## Bacillus subtilis leuA, 2-isopropylmalate synthase

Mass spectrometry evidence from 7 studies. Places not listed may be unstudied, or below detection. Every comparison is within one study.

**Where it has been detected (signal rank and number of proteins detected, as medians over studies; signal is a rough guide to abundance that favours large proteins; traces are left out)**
pellicle biofilm — rank 120 of 2500 (1 study)
cultured cells — rank 110 of 1600 (3 studies, 110 to 1100)
spores — rank 750 of 1800 (1 study)

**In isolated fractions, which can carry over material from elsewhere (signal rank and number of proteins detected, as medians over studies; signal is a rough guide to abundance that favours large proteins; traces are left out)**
cultured cells, cytosol — rank 87 of 1100 (1 study)

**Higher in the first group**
3% ethanol (60 min) vs untreated, in stressosome deletion strain, in Bacillus subtilis PY79 cells with clean deletion of rsbRA-rsbS and all other stressosome components: 2.8-fold (n=3)
3% ethanol (60 min) vs untreated, in rsbRA/rsbS stop-codon strain, in Bacillus subtilis PY79 cells with stop codons in rsbRA and rsbS and deletion of other stressosome components: quantified only in Stop ethanol (n=3)